**Os04g0483500 – OSJNBa0081L15.5 protein, Oryza sativa [Q7XQF8]**

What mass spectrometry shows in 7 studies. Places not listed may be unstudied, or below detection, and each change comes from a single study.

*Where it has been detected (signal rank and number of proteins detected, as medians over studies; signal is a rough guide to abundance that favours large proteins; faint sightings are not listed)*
• shoot: rank 890 of 4300 (1 study)
• shoot (Oryza sativa with Rhizoctonia solani): rank 1000 of 4300 (1 study)
• leaf: rank 1300 of 7500 (3 studies, 1100 to 3000)
• seedling: rank 1600 of 4200 (1 study)
• seed: rank 1900 of 6000 (1 study)
• cultured cells: rank 1300 of 1900 (1 study)

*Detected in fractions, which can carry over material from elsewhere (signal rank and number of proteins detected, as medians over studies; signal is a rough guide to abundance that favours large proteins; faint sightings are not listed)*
• leaf, plasma membrane: rank 600 of 2000 (1 study)

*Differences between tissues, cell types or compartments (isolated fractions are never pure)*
• Oryza sativa | seed vs leaf | 1.8-fold lower (n=3)